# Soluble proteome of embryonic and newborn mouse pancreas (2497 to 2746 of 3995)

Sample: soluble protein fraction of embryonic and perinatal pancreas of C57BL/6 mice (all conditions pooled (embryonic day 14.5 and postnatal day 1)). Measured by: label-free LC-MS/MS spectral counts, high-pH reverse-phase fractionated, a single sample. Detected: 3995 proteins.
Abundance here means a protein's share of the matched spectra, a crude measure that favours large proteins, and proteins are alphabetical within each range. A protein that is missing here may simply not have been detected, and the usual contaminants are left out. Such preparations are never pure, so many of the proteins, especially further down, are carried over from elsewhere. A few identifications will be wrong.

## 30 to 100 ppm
gene name	protein id	known location
Aak1	Q3UHJ0	cell membrane and membrane
Abhd12	D6RFU2	
Abr	Q5SSL4	cell projection and dendritic spine
Abracl	E9QMV2	
Acot2	Q9QYR9	mitochondrion
Acox1	Q9R0H0	peroxisome
Acp2	P24638	lysosome
Ampd2	Q9DBT5	
Ank2	Q8C8R3	cytoplasm and cytoskeleton
Ap2s1	P62743	cell membrane and membrane
Arfip1	G5E8V9	Golgi
Arid1b	E9Q6R4	
Arid2	E9Q7E2	nucleus
Armc6	Q8BNU0	
Arpc5l	Q9D898	cytoplasm and cytoskeleton
As3mt	Q91WU5	cytoplasm and cytosol
Aspscr1	Q8VBT9	endomembrane system and endoplasmic reticulum
Atox1	O08997	
Atp2b4	Q6Q477	membrane and cell projection
Atp6v0d1	P51863	membrane and lysosome
Bag3	Q9JLV1	nucleus and cytoplasm
Bag5	Q8CI32	
Bicd2	Q921C5	Golgi and cytoplasm
Bin1	Q6P1B9	
Bles03	Q8VD62	
Brd3	Q8K2F0	nucleus and chromosome
Btaf1	E9QAE3	
Camk1d	Q8BW96	cytoplasm and nucleus
Capns1	O88456	cytoplasm and cell membrane
Cdkn2aip	Q8BI72	nucleus and nucleoplasm
Cds2	Q99L43	endoplasmic reticulum
Cfdp1	O88271	chromosome and centromere
Chaf1b	Q9D0N7	nucleus and cytoplasm
Cisd2	Q9CQB5	endoplasmic reticulum and mitochondrion
Clcc1	A2AEM2	
Clns1a	Q923F1	
Cnot10	Q8BH15	cytoplasm and nucleus
Cog4	Q8R1U1	cytoplasm and cytosol
Col1a2	Q01149	secreted and extracellular space
Col5a1	O88207	secreted and extracellular space
Commd2	Q8BXC6	cytoplasm
Coq5	Q9CXI0	mitochondrion
Cpsf7	Q8BTV2	nucleus and cytoplasm
Ctc1	E0CXE7	
Ctdp1	Q7TSG2	nucleus and cytoplasm
Cttnbp2nl	Q99LJ0	cell projection and lamellipodium
Cwc22	B1AYU7	
Cyfip2	Q5SQX6	cytoplasm and nucleus
Ddc	O88533	
Ddx23	D3Z0M9	
Ddx41	Q91VN6	nucleus and cytoplasm
Ddx52	Q8K301	nucleus and nucleolus
Dgcr14	Q3UFM6	
Dhrs13	B0QZT2	
Dhrs7	Q9CXR1	endoplasmic reticulum
Dimt1	Q9D0D4	nucleus and nucleoplasm
Dmd	P11531	cell membrane and sarcolemma
Dnaaf5	B9EJR8	cytoplasm and cytoplasmic granule
Dpysl4	O35098	cytoplasm
Dynll2	Q9D0M5	cytoplasm and cytoskeleton
Ebna1bp2	A2ACZ1	
Emg1	O35130	nucleus and nucleolus
Eng	Q63961	cell membrane
Eno3	P21550	cytoplasm
Ergic2	Q9CR89	endoplasmic reticulum and Golgi
Ero1b	Q8R2E9	endoplasmic reticulum
Esrp1	F8WGU3	
Exosc6	Q8BTW3	cytoplasm and nucleus
Exosc8	Q9D753	cytoplasm and nucleus
Ezh2	D3Z774	
Fads2	Q9Z0R9	endoplasmic reticulum
Fam98a	Q3TJZ6	
Fbp1	Q9QXD6	
Fbxw8	Q8BIA4	cytoplasm and perinuclear region
Fras1	Q80T14	cell membrane
Fryl	F8VQ05	
Ftsj3	Q9DBE9	nucleus and nucleolus
Galnt1	O08912	Golgi and secreted
Gamt	O35969	cell projection and microvillus
Gfm2	Q8C1C2	
Glrx5	Q80Y14	mitochondrion
Gphn	Q8BUV3	postsynaptic cell membrane and cell membrane
Gps1	Q99LD4	cytoplasm and nucleus
Gripap1	A2AEW5	
Gsta3	P30115	cytoplasm
Gstm7	D3YVP6	
Gucy1b1	O54865	cytoplasm
H6pd	Q8CFX1	endoplasmic reticulum
Hars2	G5E823	
Hat1	Q8BY71	nucleus and mitochondrion
Heph	Q9Z0Z4	basolateral cell membrane
Hgs	Q99LI8	cytoplasm and early endosome membrane
Hmg20a	Q9DC33	nucleus
Hscb	Q8K3A0	cytoplasm and mitochondrion
Ikbip	Q9DBZ1	endoplasmic reticulum
Imp3	Q921Y2	nucleus and nucleolus
Inppl1	Q6P549	cytoplasm and cytosol
Ints2	Q80UK8	nucleus and cytoplasm
Ints5	Q8CHT3	nucleus and cytoplasm
Ints6	Q6PCM2	nucleus and chromosome
Itsn1	E9Q0N0	
Jak1	B1ASP2	
Jpt1	P97825	nucleus and cytoplasm
Kank2	Q8BX02	cytoplasm and mitochondrion
Kif4	P33174	nucleus and chromosome
Krt20	Q9D312	
Lgals3bp	Q07797	secreted and extracellular space
Lrrfip1	Q3UZ39	nucleus and cytoplasm
Lss	Q8BLN5	endoplasmic reticulum
Lztfl1	Q9JHQ5	cytoplasm
Map4k5	E9PX30	
Mark2	F6ZS70	
Mat2b	Q99LB6	
Mex3a	G3UYU0	
Mios	Q8VE19	lysosome
Mipep	A6H611	mitochondrion
Mll2	J3KMN0	
Mmrn2	A6H6E2	secreted and extracellular space
Mms19	Q9D071	nucleus and cytoplasm
Mprip	P97434	cytoplasm and cytoskeleton
Mre11	Q61216	nucleus and chromosome
Mrpl19	Q9D338	mitochondrion
Mrpl24	Q9CQ06	mitochondrion
Mrpl38	Q8K2M0	mitochondrion
Mrpl50	Q8VDT9	mitochondrion
Mrps14	D3Z2K2	
Mtmr12	G3UZ04	
Mtx2	O88441	mitochondrion
Mycbp	Q9EQS3	cytoplasm and nucleus
Mycbp2	F6SMY7	
Nampt	Q99KQ4	nucleus and cytoplasm
Ncaph2	E9PY48	
Ncor2	E9Q9V3	
Ndc80	Q9D0F1	nucleus and chromosome
Ndrg3	Q9QYF9	
Ndufa5	Q9CPP6	mitochondrion
Ndufb4	Q9CQC7	mitochondrion
Ndufc2	Q9CQ54	mitochondrion
Ndufs6	P52503	mitochondrion
Nectin2	P32507	cell membrane
Nelfb	Q8C4Y3	nucleus
Nelfcd	Q922L6	nucleus
Nenf	Q9CQ45	secreted and extracellular space
Notch2	O35516	cell membrane and nucleus
Nt5c2	E9Q9M1	
Nup58	Q8R332	nucleus and nuclear pore complex
Oxa1l	Q8BGA9	mitochondrion
Oxr1	E9Q0A7	
P03987	P03987	cell membrane and secreted
Paox	Q8C0L6	peroxisome and cytoplasm
Phactr4	Q501J7	cytoplasm and cell projection
Pik3c2a	Q61194	cell membrane and cytoplasmic vesicle
Pkd2	O35245	cell projection and cilium membrane
Plcd1	Q8R3B1	
Plcg1	Q62077	cell projection and lamellipodium
Plekha5	E9Q6H8	
Plvap	G3X924	
Pno1	Q9CPS7	nucleus and nucleolus
Poglut2	Q9JHP7	endoplasmic reticulum
Pola2	Q8C2T6	
Polr1c	P52432	nucleus and cytoplasm
Ppm1a	P49443	nucleus and cytoplasm
Ppp3r1	Q63810	cytoplasm and cytosol
Ppp6r1	Q7TSI3	cytoplasm
Prim1	J3QN19	
Prkdc	P97313	nucleus and nucleolus
Prpf18	Q8BM39	nucleus
Prxl2a	Q9CYH2	cytoplasm and secreted
Psap	K3W4L3	
Psme4	Q5SSW2	cytoplasm and cytosol
Ptbp3	G3UXA6	
Ptges2	Q8BWM0	Golgi and nucleus
Ptov1	Q91VU8	cytoplasm and nucleus
Pura	P42669	nucleus
Qrich1	G3X8R5	
R3hcc1	Q8BSI6	
Rab4b	Q91ZR1	cell membrane and early endosome membrane
Rab8b	P61028	cell membrane and cytoplasmic vesicle
Rabep1	O35551	cytoplasm and early endosome
Rad23a	P54726	nucleus
Rars2	Q3U186	mitochondrion
Rasip1	Q3U0S6	cytoplasm and perinuclear region
Rbfox2	Q8BP71	nucleus and cytoplasm
Rbm12	Q8R4X3	nucleus
Rcl1	Q9JJT0	nucleus and nucleolus
Rock1	P70335	cytoplasm and cytoskeleton
Rpf2	G3X926	
Rpp38	A2AJG0	
Rras2	P62071	cell membrane and Golgi
Rrp1b	Q91YK2	nucleus and nucleolus
Sars2	Q9JJL8	mitochondrion
Scaf8	Q6DID3	nucleus
Scd2	P13011	endoplasmic reticulum and microsome membrane
Sdc1	P18828	membrane and secreted
Sdhc	Q9CZB0	mitochondrion
Sec24a	Q3U2P1	cytoplasmic vesicle and copii-coated vesicle membrane
Sephs1	Q8BH69	cell membrane and nucleus
Sipa1	E9Q0Y4	
Skt	A2AQ25	cytoplasm and cytoskeleton
Slc16a3	P57787	cell membrane and basolateral cell membrane
Slc44a1	A2AMH4	
Slfn9	B1ARD6	cytoplasm
Smc5	Q8CG46	nucleus and chromosome
Smc6	Q924W5	nucleus and chromosome
Smndc1	Q8BGT7	nucleus and cajal body
Sparc	P07214	secreted and extracellular space
Spats2l	Q91WJ7	cytoplasm and nucleus
Spcs3	Q6ZWQ7	endoplasmic reticulum
Spg20	D3Z3F8	
Spryd4	Q91WK1	
Srbd1	Q497V5	
Stab1	G3X973	
Strbp	Q91WM1	cytoplasm and cytoskeleton
Strn4	P58404	cytoplasm and membrane
Stx5a	H3BJ02	
Sugp1	Q8CH02	nucleus
Sumf2	Q8BPG6	endoplasmic reticulum
Surf1	P09925	mitochondrion
Tarbp2	D3YZS5	
Tbl1xr1	Q8BHJ5	nucleus
Tcf3	P15806	nucleus
Tcof1	O08784	nucleus and nucleolus
Terf2	D3YZ08	
Tgoln1	Q62313	cell membrane and Golgi
Tial1	Q921W2	
Timm8b	P62077	mitochondrion
Tinagl1	Q99JR5	secreted
Tnfaip8	D3Z325	
Tom1	Q3UDC3	
Tpx2	A2APB8	nucleus and cytoplasm
Trmt61a	Q80XC2	nucleus
Trnt1	Q8K1J6	mitochondrion and cytoplasm
Tubgcp2	Q921G8	cytoplasm and cytoskeleton
U2af1	G3UW94	
Ubap2	Q91VX2	nucleus and chromosome
Ubr5	E9Q2H1	
Urb2	E9Q7L1	
Usp24	E9PV45	
Usp48	Q3V0C5	cytoplasm and nucleus
Vasp	P70460	cytoplasm and cytoskeleton
Vmp1	Q99KU0	endoplasmic reticulum and cell membrane
Vps37c	Q8R105	late endosome membrane
Vps4b	P46467	late endosome membrane
Wasl	Q91YD9	cytoplasm and cytoskeleton
Wdr46	Q9Z0H1	nucleus and nucleolus
Wtap	E0CYH0	
Ykt6	Q9CQW1	cytoplasm and cytosol
Ythdf1	P59326	cytoplasm and p-body
Zc3hc1	H3BKM2	
Zpr1	Q62384	nucleus and cytoplasm